groEL2 (Chaperonin GroEL 2), Mycobacterium tuberculosis

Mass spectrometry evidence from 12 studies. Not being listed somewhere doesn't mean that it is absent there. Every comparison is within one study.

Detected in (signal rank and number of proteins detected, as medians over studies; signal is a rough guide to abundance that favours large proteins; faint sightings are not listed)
* cultured cells — no. 1 of 2000 (11 studies, middle half 1 to 2)

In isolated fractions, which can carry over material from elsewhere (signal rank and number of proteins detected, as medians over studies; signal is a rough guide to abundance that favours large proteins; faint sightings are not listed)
* cultured cells, culture medium — no. 8 of 760 (2 studies, 1 to 15)

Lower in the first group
* acid stress pH 4.5 vs pH 6.5, in culture filtrate of Mycobacterium tuberculosis clinical isolate S169 cultures: 1.6-fold (n=3)